**Escherichia coli ynfD (Uncharacterized protein YnfD)**

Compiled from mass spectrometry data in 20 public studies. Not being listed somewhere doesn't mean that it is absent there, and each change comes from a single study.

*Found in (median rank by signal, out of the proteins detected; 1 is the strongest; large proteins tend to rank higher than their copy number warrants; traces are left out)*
* cultured cells  rank 900 of 1900 (16 studies, middle half 570 to 1100)
* biofilm  rank 1100 of 1800 (1 study)

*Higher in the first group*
* Escherichia coli K-12 cells; editing-deficient IleRS vs wild-type IleRS, both with clpB deletion and valine added: 2.5x (n=4)
* Escherichia coli K-12 cells; valine added vs no addition, editing-deficient IleRS with clpB deletion: 2.2x (n=4)
* Escherichia coli BW25113 cells grown in Mueller Hinton broth, stationary phase; tolC ybjP double deletion vs wild type, stationary phase: 2.2x (n=3)
* soluble fraction of E. coli delta metC cells grown in minimal medium to stationary phase; Resc4 expression vs natural metC expression: 3x (n=3)

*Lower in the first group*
* uropathogenic Escherichia coli CFT073 cells grown in MOPS glucose minimal medium; aerobic vs anaerobic growth, wild type: 1.7x (n=3)